# Methylglyoxal

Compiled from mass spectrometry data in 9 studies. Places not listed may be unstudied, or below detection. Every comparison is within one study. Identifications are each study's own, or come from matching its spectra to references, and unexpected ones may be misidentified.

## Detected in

• cultured cells (Bacillus subtilis); 1 study
• brain (Danio rerio); 1 study
• eye (Danio rerio); 1 study
• fin (Danio rerio); 1 study
• heart (Danio rerio); 1 study
• intestine (Danio rerio); 1 study
• liver (Danio rerio); 1 study
• muscle (Danio rerio); 1 study
• blood serum (Danio rerio); 1 study
• urine (Homo sapiens); 1 study
• amniotic fluid (Homo sapiens); 1 study
• glioblastoma cells (Homo sapiens); 1 study
• kidney cortex (Mus musculus); 1 study
• liver (Mus musculus); 1 study
• microglia (Mus musculus); 1 study
• T cells (Mus musculus); 1 study